# Protein abundance in IFN-gamma-stimulated human monocyte-derived macrophages (rows 1–230 of 5769)

Macrophages were differentiated from blood monocytes of human donors and stimulated with interferon-gamma (IFN-gamma) for 21 hours without any drug. The study was prompted by necrobiotic xanthogranuloma, a skin disorder driven by IFN-gamma-activated macrophages. IFN-gamma is the main cytokine that pushes macrophages into a pro-inflammatory, antigen-presenting state.

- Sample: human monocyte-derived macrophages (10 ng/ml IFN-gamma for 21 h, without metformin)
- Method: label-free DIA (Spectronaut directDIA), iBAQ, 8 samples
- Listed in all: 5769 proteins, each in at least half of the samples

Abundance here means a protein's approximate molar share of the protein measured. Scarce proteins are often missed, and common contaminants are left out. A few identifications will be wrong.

symbol	protein name	share (%)
ACTB	Actin, cytoplasmic 1	11
TMSB4X	Thymosin beta-4	6.8
VIM	Vimentin	4.6
CTSB	Cathepsin B	1.9
TMSB10	Thymosin beta-10	1.6
H4C1	Histone H4	1.6
GAPDH	Glyceraldehyde-3-phosphate dehydrogenase	1.6
LGALS1	Galectin-1	1.6
PFN1	Profilin-1	1.4
ANXA2	Annexin A2	1.2
H3C1	Histone H3.1	1.2
SOD2	Superoxide dismutase [Mn], mitochondrial	1.1
PKM	Pyruvate kinase PKM	0.92
CFL1	Cofilin-1	0.91
ENO1	Alpha-enolase	0.88
PPIA	Peptidyl-prolyl cis-trans isomerase A	0.88
S100A4	Protein S100-A4	0.7
EEF1A1	Elongation factor 1-alpha 1	0.65
CSTB	Cystatin-B	0.64
S100A9	Protein S100-A9	0.58
PRDX1	Peroxiredoxin-1	0.58
ALDOA	Fructose-bisphosphate aldolase A	0.57
ANXA5	Annexin A5	0.54
H1-4	Histone H1.4	0.54
SH3BGRL3	SH3 domain-binding glutamic acid-rich-like protein 3	0.48
TUBB4B	Tubulin beta-4B chain	0.47
TXN	Thioredoxin	0.46
TUBA1B	Tubulin alpha-1B chain	0.45
ACTA2	Actin, aortic smooth muscle	0.44
S100A10	Protein S100-A10	0.44
PDIA3	Protein disulfide-isomerase A3	0.42
S100A6	Protein S100-A6	0.42
CAPG	Macrophage-capping protein	0.41
LCP1	Plastin-2	0.4
HSPA5	Endoplasmic reticulum chaperone BiP	0.4
S100A8	Protein S100-A8	0.4
PGK1	Phosphoglycerate kinase 1	0.36
RPS27A	Ubiquitin-ribosomal protein eS31 fusion protein	0.35
LGALS3	Galectin-3	0.34
WARS1	Tryptophan--tRNA ligase, cytoplasmic	0.32
S100A11	Protein S100-A11	0.32
HSPA8	Heat shock cognate 71 kDa protein	0.32
HLA-DRA	HLA class II histocompatibility antigen, DR alpha chain	0.32
PTMA	Prothymosin alpha	0.31
TPI1	Triosephosphate isomerase	0.31
MYL6	Myosin light polypeptide 6	0.3
TPM4	Tropomyosin alpha-4 chain	0.3
RPLP2	Large ribosomal subunit protein P2	0.29
H1-5	Histone H1.5	0.28
ATP5F1B	ATP synthase F(1) complex subunit beta, mitochondrial	0.28
CALR	Calreticulin	0.28
HSPE1	10 kDa heat shock protein, mitochondrial	0.27
YWHAZ	14-3-3 protein zeta/delta	0.26
TYMP	Thymidine phosphorylase	0.26
CTSZ	Cathepsin Z	0.26
HSP90AB1	Heat shock protein HSP 90-beta	0.25
ARHGDIB	Rho GDP-dissociation inhibitor 2	0.25
CTSD	Cathepsin D	0.25
CLIC1	Chloride intracellular channel protein 1	0.24
MIF	Macrophage migration inhibitory factor	0.23
YWHAB	14-3-3 protein beta/alpha	0.23
ARPC4	Actin-related protein 2/3 complex subunit 4	0.23
GNAI2	Guanine nucleotide-binding protein G(i) subunit alpha-2	0.23
ANXA1	Annexin A1	0.22
ARHGDIA	Rho GDP-dissociation inhibitor 1	0.22
IFI30	Gamma-interferon-inducible lysosomal thiol reductase	0.22
HLA-B	HLA class I histocompatibility antigen, B alpha chain	0.22
LDHA	L-lactate dehydrogenase A chain	0.22
PPIB	Peptidyl-prolyl cis-trans isomerase B	0.22
GSN	Gelsolin	0.22
ACTR2	Actin-related protein 2	0.21
LMNA	Prelamin-A/C	0.21
GSTP1	Glutathione S-transferase P	0.21
NPC2	NPC intracellular cholesterol transporter 2	0.21
TAGLN2	Transgelin-2	0.21
HMGB1	High mobility group protein B1	0.2
ATP5F1A	ATP synthase F(1) complex subunit alpha, mitochondrial	0.2
HSP90B1	Endoplasmin	0.19
FABP5	Fatty acid-binding protein 5	0.19
MSN	Moesin	0.19
PGD	6-phosphogluconate dehydrogenase, decarboxylating	0.18
ACTR3	Actin-related protein 3	0.18
PSAP	Prosaposin	0.17
RAC1	Ras-related C3 botulinum toxin substrate 1	0.17
P4HB	Protein disulfide-isomerase	0.17
DBI	Acyl-CoA-binding protein	0.17
HNRNPA2B1	Heterogeneous nuclear ribonucleoproteins A2/B1	0.17
CAPZA1	F-actin-capping protein subunit alpha-1	0.17
RHOA	Transforming protein RhoA	0.17
RPS8	Small ribosomal subunit protein eS8	0.17
RPS28	Small ribosomal subunit protein eS28	0.16
TKT	Transketolase	0.16
CTSS	Cathepsin S	0.16
ACTG1	Actin, cytoplasmic 2	0.16
TPM3	Tropomyosin alpha-3 chain	0.15
CAP1	Adenylyl cyclase-associated protein 1	0.15
GBP1	Guanylate-binding protein 1	0.15
ACTBL2	Beta-actin-like protein 2	0.15
HLA-DRB1	HLA class II histocompatibility antigen, DRB1 beta chain	0.15
TALDO1	Transaldolase	0.14
ARF1	ADP-ribosylation factor 1	0.14
PGAM1	Phosphoglycerate mutase 1	0.14
LAP3	Cytosol aminopeptidase	0.14
CAPZB	F-actin-capping protein subunit beta	0.14
RPL27	Large ribosomal subunit protein eL27	0.14
MYH9	Myosin-9	0.14
HNRNPA1	Heterogeneous nuclear ribonucleoprotein A1	0.13
COTL1	Coactosin-like protein	0.13
CD44	CD44 antigen	0.13
ARPC3	Actin-related protein 2/3 complex subunit 3	0.13
FKBP1A	Peptidyl-prolyl cis-trans isomerase FKBP1A	0.13
CORO1A	Coronin-1A	0.13
MDH2	Malate dehydrogenase, mitochondrial	0.13
RAB7A	Ras-related protein Rab-7a	0.13
FCER1G	High affinity immunoglobulin epsilon receptor subunit gamma	0.12
RPL36	Large ribosomal subunit protein eL36	0.12
PRDX3	Thioredoxin-dependent peroxide reductase, mitochondrial	0.12
HLA-A	HLA class I histocompatibility antigen, A alpha chain	0.12
PDIA6	Protein disulfide-isomerase A6	0.12
GPX1	Glutathione peroxidase 1	0.12
RPS14	Small ribosomal subunit protein uS11	0.12
FUCA1	Tissue alpha-L-fucosidase	0.12
RDX	Radixin	0.11
KCTD12	BTB/POZ domain-containing protein KCTD12	0.11
FLNA	Filamin-A	0.11
MARCKS	Myristoylated alanine-rich C-kinase substrate	0.11
IDO1	Indoleamine 2,3-dioxygenase 1	0.11
GSTO1	Glutathione S-transferase omega-1	0.11
SRSF3	Serine/arginine-rich splicing factor 3	0.11
RAP1B	Ras-related protein Rap-1b	0.11
ATP6V1B2	V-type proton ATPase subunit B, brain isoform	0.11
B2M	Beta-2-microglobulin	0.11
MYL6B	Myosin light chain 6B	0.11
RPS21	Small ribosomal subunit protein eS21	0.11
TUBB	Tubulin beta chain	0.11
SLC25A5	ADP/ATP translocase 2	0.1
LASP1	LIM and SH3 domain protein 1	0.1
NME2	Nucleoside diphosphate kinase B	0.1
RPL18	Large ribosomal subunit protein eL18	0.1
CLTC	Clathrin heavy chain 1	0.1
TUBB2A	Tubulin beta-2A chain	0.099
EFHD2	EF-hand domain-containing protein D2	0.099
EIF5A	Eukaryotic translation initiation factor 5A-1	0.097
YWHAE	14-3-3 protein epsilon	0.097
ATP6V1A	V-type proton ATPase catalytic subunit A	0.097
VDAC1	Non-selective voltage-gated ion channel VDAC1	0.097
RPL23A	Large ribosomal subunit protein uL23	0.096
GDI2	Rab GDP dissociation inhibitor beta	0.095
HSP90AA1	Heat shock protein HSP 90-alpha	0.094
HSPD1	60 kDa heat shock protein, mitochondrial	0.093
ARPC5	Actin-related protein 2/3 complex subunit 5	0.093
RPSA	Small ribosomal subunit protein uS2	0.092
RNH1	Ribonuclease inhibitor	0.091
ERP29	Endoplasmic reticulum resident protein 29	0.09
RPL13	Large ribosomal subunit protein eL13	0.086
ARPC2	Actin-related protein 2/3 complex subunit 2	0.086
HNRNPK	Heterogeneous nuclear ribonucleoprotein K	0.085
PLEK	Pleckstrin	0.085
CNDP2	Cytosolic non-specific dipeptidase	0.085
RPS25	Small ribosomal subunit protein eS25	0.083
HCLS1	Hematopoietic lineage cell-specific protein	0.083
MTPN	Myotrophin	0.082
ARPC1B	Actin-related protein 2/3 complex subunit 1B	0.082
HNRNPC	Heterogeneous nuclear ribonucleoproteins C1/C2	0.082
RPS6	Small ribosomal subunit protein eS6	0.082
VAT1	Synaptic vesicle membrane protein VAT-1 homolog	0.082
STAT1	Signal transducer and activator of transcription 1-alpha/beta	0.081
ATP6V1G1	V-type proton ATPase subunit G 1	0.08
PARK7	Parkinson disease protein 7	0.08
RPL38	Large ribosomal subunit protein eL38	0.08
ANPEP	Aminopeptidase N	0.08
RPL30	Large ribosomal subunit protein eL30	0.08
IQGAP1	Ras GTPase-activating-like protein IQGAP1	0.08
EEF2	Elongation factor 2	0.079
RPL22	Large ribosomal subunit protein eL22	0.079
RPL4	Large ribosomal subunit protein uL4	0.079
MX1	Interferon-induced GTP-binding protein Mx1	0.078
SH3BGRL	Adapter SH3BGRL	0.078
PSME1	Proteasome activator complex subunit 1	0.078
GNB1	Guanine nucleotide-binding protein G(I)/G(S)/G(T) subunit beta-1	0.077
HEXB	Beta-hexosaminidase subunit beta	0.077
HNRNPD	Heterogeneous nuclear ribonucleoprotein D0	0.076
RPL26	Large ribosomal subunit protein uL24	0.076
SAMHD1	Deoxynucleoside triphosphate triphosphohydrolase SAMHD1	0.076
SERPINB1	Leukocyte elastase inhibitor	0.075
FERMT3	Fermitin family homolog 3	0.074
TPP1	Tripeptidyl-peptidase 1	0.074
WDR1	WD repeat-containing protein 1	0.074
VCP	Transitional endoplasmic reticulum ATPase	0.073
RAB11A	Ras-related protein Rab-11A	0.072
AIF1	Allograft inflammatory factor 1	0.071
RPS3	Small ribosomal subunit protein uS3	0.071
ACTN1	Alpha-actinin-1	0.07
SQOR	Sulfide:quinone oxidoreductase, mitochondrial	0.07
GLUD1	Glutamate dehydrogenase 1, mitochondrial	0.07
EEF1D	Elongation factor 1-delta	0.069
LDHB	L-lactate dehydrogenase B chain	0.069
RPL14	Large ribosomal subunit protein eL14	0.068
GLRX	Glutaredoxin-1	0.068
RAB5C	Ras-related protein Rab-5C	0.067
IFIT3	Interferon-induced protein with tetratricopeptide repeats 3	0.066
ANXA6	Annexin A6	0.066
CTSL	Procathepsin L	0.065
PDIA4	Protein disulfide-isomerase A4	0.065
YWHAG	14-3-3 protein gamma	0.065
HNRNPU	Heterogeneous nuclear ribonucleoprotein U	0.064
GPI	Glucose-6-phosphate isomerase	0.064
ICAM1	Intercellular adhesion molecule 1	0.064
CTSC	Dipeptidyl peptidase 1	0.064
IDH1	Isocitrate dehydrogenase [NADP] cytoplasmic	0.064
H3-7	Histone H3-7	0.063
RPL5	Large ribosomal subunit protein uL18	0.063
RPL12	Large ribosomal subunit protein uL11	0.063
CAPZA2	F-actin-capping protein subunit alpha-2	0.063
COX7A2	Cytochrome c oxidase subunit 7A2, mitochondrial	0.063
RPS24	Small ribosomal subunit protein eS24	0.063
PCBP1	Poly(rC)-binding protein 1	0.063
CORO1C	Coronin-1C	0.062
RAB5A	Ras-related protein Rab-5A	0.062
PSME2	Proteasome activator complex subunit 2	0.062
NAGK	N-acetyl-D-glucosamine kinase	0.061
RACK1	Small ribosomal subunit protein RACK1	0.061
HNRNPA3	Heterogeneous nuclear ribonucleoprotein A3	0.061
SEC22B	Vesicle-trafficking protein SEC22b	0.061
LSP1	Lymphocyte-specific protein 1	0.061
BLVRB	Flavin reductase (NADPH)	0.06
RPS3A	Small ribosomal subunit protein eS1	0.06
BLVRA	Biliverdin reductase A	0.059
TPT1	Translationally-controlled tumor protein	0.059
IDH2	Isocitrate dehydrogenase [NADP], mitochondrial	0.059

Cytoskeletal proteins lead the list: actin, thymosin beta-4 and beta-10, vimentin, profilin and cofilin. Myeloid and lysosomal proteins such as cathepsin B, S100-A8/A9, plastin-2 and macrophage-capping protein also rank high. HLA-DR alpha and tryptophan-tRNA ligase (WARS1), both strongly induced by IFN-gamma, are among the more abundant proteins.